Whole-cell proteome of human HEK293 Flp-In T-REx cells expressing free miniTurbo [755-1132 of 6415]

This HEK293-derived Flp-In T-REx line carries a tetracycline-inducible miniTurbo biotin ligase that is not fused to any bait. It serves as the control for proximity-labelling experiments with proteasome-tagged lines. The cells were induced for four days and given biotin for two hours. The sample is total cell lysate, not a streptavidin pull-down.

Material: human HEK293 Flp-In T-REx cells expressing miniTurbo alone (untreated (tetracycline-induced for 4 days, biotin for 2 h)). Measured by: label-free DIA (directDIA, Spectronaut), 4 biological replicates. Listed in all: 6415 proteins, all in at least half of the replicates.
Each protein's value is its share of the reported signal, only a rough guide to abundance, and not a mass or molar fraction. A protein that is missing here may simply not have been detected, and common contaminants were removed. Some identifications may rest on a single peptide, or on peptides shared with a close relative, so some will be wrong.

H1-10: 0.028%; DDB1: 0.028%; ATP1B1: 0.028%; DNASE2: 0.028%; PDHB: 0.028%; EXOSC4: 0.028%; PITPNB: 0.028%; PBK: 0.028%; TRA2B: 0.028%; PGAM5: 0.028%; NRAS: 0.028%; EFTUD2: 0.028%; ADI1: 0.028%; PCBP1: 0.028%.
UBE2A: 0.028%; OXCT1: 0.028%; DARS2: 0.028%; PABPC4: 0.028%; NDUFS3: 0.028%; SF3B4: 0.028%; MAPRE1: 0.028%; PSMD2: 0.028%; CTSB: 0.028%; CTTN: 0.028%; NDUFA8: 0.028%; CCDC124: 0.028%; PSMD11: 0.028%; PGRMC2: 0.028%.
MAT2B: 0.027%; ADRM1: 0.027%; NOP2: 0.027%; TBCE: 0.027%; EPHX1: 0.027%; BTF3L4: 0.027%; SDHA: 0.027%; GCN1: 0.027%; DNAJA2: 0.027%; ADAR: 0.027%; MTPN: 0.027%; PDCD4: 0.027%; SLIRP: 0.027%; DDX39B: 0.027%.
TSN: 0.027%; CYCS: 0.027%; CIRBP: 0.027%; UROD: 0.027%; TOP1: 0.027%; CHORDC1: 0.027%; ACAA2: 0.027%; USP14: 0.027%; ENO3: 0.027%; RPL9: 0.027%; GPS1: 0.027%; NUDT19: 0.027%; RPRD1B: 0.027%; RNPEP: 0.027%.
ARPC4: 0.027%; PRPF8: 0.027%; DNAJC9: 0.027%; DDOST: 0.027%; HSPA9: 0.027%; MRPL23: 0.027%; ABCE1: 0.027%; PGAM1: 0.027%; ABRACL: 0.027%; TWF1: 0.027%; ARL6IP5: 0.027%; C11orf98: 0.027%; EIF2B1: 0.027%; RPA1: 0.027%.
SRI: 0.027%; G6PD: 0.027%; EBP: 0.027%; H2AZ1/H2AZ2: 0.027%; QARS1: 0.027%; ATOX1: 0.027%; CYRIB: 0.027%; ILF2: 0.027%; NUDT5: 0.027%; UBAP2L: 0.026%; DNAJC7: 0.026%; KIF5B: 0.026%; YBX3: 0.026%; ISOC1: 0.026%.
RPL13: 0.026%; MAT2A: 0.026%; BLVRB: 0.026%; PDLIM1: 0.026%; ANXA7: 0.026%; PYM1: 0.026%; FMC1: 0.026%; ANP32A: 0.026%; DHFR: 0.026%; RAB10: 0.026%; RPS7: 0.026%; ESYT1: 0.026%; NUTF2: 0.026%; IMMT: 0.026%.
RAB5A: 0.026%; CMC2: 0.026%; TCEA1: 0.026%; ELAC2: 0.026%; PAK2: 0.026%; DYNLL2: 0.026%; PSMB3: 0.026%; IGF2BP3: 0.026%; MYG1: 0.026%; SSB: 0.026%; RPL22: 0.026%; ALDH9A1: 0.026%; SRRM2: 0.026%; PRPS1: 0.026%.
NUBP2: 0.026%; HSP90B1: 0.026%; RHEB: 0.026%; GLOD4: 0.026%; ALG5: 0.026%; ARHGDIA: 0.026%; RBM14: 0.026%; VAPA: 0.026%; PLPBP: 0.026%; TOMM40: 0.026%; LAMP1: 0.026%; MSH2: 0.026%; PRPSAP2: 0.026%; ENDOG: 0.026%.
CDIPT: 0.025%; CORO1C: 0.025%; TSC22D3: 0.025%; XPO5: 0.025%; RAB14: 0.025%; CWC15: 0.025%; ACTN4: 0.025%; PSMD13: 0.025%; PRMT5: 0.025%; RNF114: 0.025%; EIF4H: 0.025%; CD151: 0.025%; TECR: 0.025%; YWHAZ: 0.025%.
SUCLA2: 0.025%; SIGMAR1: 0.025%; TRIP13: 0.025%; TBCB: 0.025%; ABCF1: 0.025%; CLTB: 0.025%; SUGT1: 0.025%; SNX3: 0.025%; MRFAP1: 0.025%; NAA10: 0.025%; HNRNPD: 0.025%; TSPAN13: 0.025%; ACO2: 0.025%; ARL6IP1: 0.025%.
PEA15: 0.025%; ETF1: 0.025%; ZNF207: 0.025%; MCM4: 0.025%; PFN2: 0.025%; ACADM: 0.025%; DNAJC8: 0.025%; ACOT1: 0.025%; IQGAP1: 0.025%; BPNT1: 0.025%; HMGB3: 0.025%; NHERF1: 0.025%; MRPL17: 0.025%; DERL2: 0.025%.
PTPA: 0.025%; IPO7: 0.025%; RCC1: 0.025%; HDDC2: 0.025%; EBNA1BP2: 0.025%; NUP58: 0.025%; BAG6: 0.025%; POLR2J: 0.025%; ADSL: 0.025%; PSIP1: 0.025%; C19orf53: 0.025%; YWHAQ: 0.025%; LASP1: 0.025%; COLGALT1: 0.025%.
KCT2: 0.025%; HSPA4: 0.025%; SMC2: 0.024%; EIF4G2: 0.024%; PGM1: 0.024%; PRPS2: 0.024%; TCOF1: 0.024%; UQCRFS1: 0.024%; GMPS: 0.024%; GLUL: 0.024%; HMGCS1: 0.024%; LUC7L2: 0.024%; PPT1: 0.024%; TIAL1: 0.024%.
EIF3H: 0.024%; RNH1: 0.024%; RAB4A: 0.024%; MYCBP: 0.024%; TMEM109: 0.024%; TRIM28: 0.024%; NDUFS8: 0.024%; SURF1: 0.024%; DRG1: 0.024%; RSL1D1: 0.024%; SRRT: 0.024%; MRPL9: 0.024%; ADCY6: 0.024%; TPD52: 0.024%.
POLR2L: 0.024%; TFRC: 0.024%; PSMD1: 0.024%; TSNAX: 0.024%; VPS26A: 0.024%; EMC7: 0.024%; HMGB1: 0.024%; EXOSC2: 0.024%; EXOSC1: 0.024%; TMED9: 0.024%; HINT1: 0.024%; RPN2: 0.024%; NASP: 0.024%; KLC1: 0.024%.
UQCC2: 0.024%; YTHDF2: 0.024%; PPIL1: 0.024%; NFYB: 0.024%; ECI2: 0.024%; NAP1L1: 0.024%; DDX42: 0.024%; WDR5: 0.024%; AP1M1: 0.024%; STT3B: 0.024%; HYPK: 0.024%; PRRC1: 0.023%; CD47: 0.023%; COPB1: 0.023%.
GALK1: 0.023%; NUP93: 0.023%; HADH: 0.023%; SKIC8: 0.023%; PGRMC1: 0.023%; NUP155: 0.023%; PRKAR2A: 0.023%; PPIF: 0.023%; SMAP2: 0.023%; NAA50: 0.023%; HDLBP: 0.023%; TMEM11: 0.023%; MRPL49: 0.023%; PFAS: 0.023%.
DDAH1: 0.023%; CUTA: 0.023%; PIH1D1: 0.023%; PSMG3: 0.023%; MRPS23: 0.023%; NAMPT: 0.023%; NDUFAF4: 0.023%; NAA15: 0.023%; MTHFD2: 0.023%; EIF3M: 0.023%; COPS5: 0.023%; ATP2A2: 0.023%; ZRANB2: 0.023%; RRM1: 0.023%.
CDC42: 0.023%; HNRNPUL1: 0.023%; OCIAD1: 0.023%; VPS29: 0.023%; CSK: 0.023%; PIAS2: 0.023%; TSR2: 0.023%; CSNK1E: 0.023%; SSRP1: 0.023%; DDX6: 0.023%; PSMB4: 0.023%; IPO9: 0.023%; KIFBP: 0.023%; PPP2R2A: 0.023%.
MRPS21: 0.023%; DEK: 0.023%; AP1S1: 0.023%; GTPBP4: 0.023%; TMEM14C: 0.023%; DCAF7: 0.023%; SAR1B: 0.023%; TOMM5: 0.023%; SNRPF: 0.023%; SPTY2D1: 0.023%; PPP1R7: 0.023%; ENO2: 0.023%; CD2BP2: 0.023%; TMEM43: 0.023%.
SAE1: 0.023%; SMAD2: 0.023%; PGM3: 0.023%; FDX1: 0.022%; NUBP1: 0.022%; AGPAT1: 0.022%; ME2: 0.022%; HEXB: 0.022%; RBBP4: 0.022%; ADK: 0.022%; GMFB: 0.022%; ERLIN2: 0.022%; PELP1: 0.022%; TARS2: 0.022%.
PITHD1: 0.022%; NME2: 0.022%; HNRNPL: 0.022%; NSFL1C: 0.022%; EIF3D: 0.022%; EPB41L2: 0.022%; EDC4: 0.022%; PPME1: 0.022%; DYNLT1: 0.022%; UFC1: 0.022%; IDI1: 0.022%; DBN1: 0.022%; RBBP7: 0.022%; CANX: 0.022%.
GSS: 0.022%; HP1BP3: 0.022%; PFDN4: 0.022%; AP2S1: 0.022%; RSU1: 0.022%; GNS: 0.022%; RPS10: 0.022%; NUDCD2: 0.022%; COPB2: 0.022%; IMPDH1: 0.022%; CSNK2A1: 0.022%; SF3B2: 0.022%; HSPH1: 0.022%; RBM12: 0.022%.
MT-ND1: 0.022%; FAM3C: 0.022%; DNAJB6: 0.022%; PAWR: 0.022%; SNRNP200: 0.022%; PAIP1: 0.022%; STT3A: 0.022%; DYNC1I2: 0.022%; NECAP2: 0.022%; PHPT1: 0.022%; WDR18: 0.022%; EIF3K: 0.022%; FABP5: 0.022%; TNPO1: 0.022%.
YIPF5: 0.022%; CLINT1: 0.022%; DDX46: 0.022%; COPE: 0.022%; MCMBP: 0.022%; LRRC57: 0.022%; RPA2: 0.022%; MPC2: 0.022%; LYRM2: 0.022%; HEXA: 0.022%; CAPZA2: 0.022%; ALDH1A2: 0.021%; TUBG1: 0.021%; TLN1: 0.021%.
DNAJB11: 0.021%; BAX: 0.021%; RRM2: 0.021%; AIF1L: 0.021%; AIMP2: 0.021%; SEC61A1: 0.021%; SNAP29: 0.021%; PSMD7: 0.021%; UQCRB: 0.021%; MESD: 0.021%; VPS35: 0.021%; NPC2: 0.021%; SNX5: 0.021%; MRPL45: 0.021%.